## Schizosaccharomyces pombe T-complex protein 1 subunit zeta (cct6)

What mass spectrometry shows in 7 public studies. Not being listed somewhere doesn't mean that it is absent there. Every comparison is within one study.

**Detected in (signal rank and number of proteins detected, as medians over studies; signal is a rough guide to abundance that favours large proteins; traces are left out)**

cultured cells — rank 410 of 1800 (4 studies, 350 to 630)

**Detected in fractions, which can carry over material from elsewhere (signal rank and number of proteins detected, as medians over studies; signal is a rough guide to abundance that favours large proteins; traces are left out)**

cultured cells, culture medium — rank 820 of 2800 (1 study)

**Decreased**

phosphate-free medium for 12 h vs before starvation, in Schizosaccharomyces pombe whole-cell lysates: 1.3x
phosphate-free medium for 24 h vs before starvation, in Schizosaccharomyces pombe whole-cell lysates: 1.5x

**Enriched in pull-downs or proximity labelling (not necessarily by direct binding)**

Epe1ΔN150-GFP pull-down vs untagged control, in anti-GFP pull-downs from Schizosaccharomyces pombe cells: 2.4x (n=3)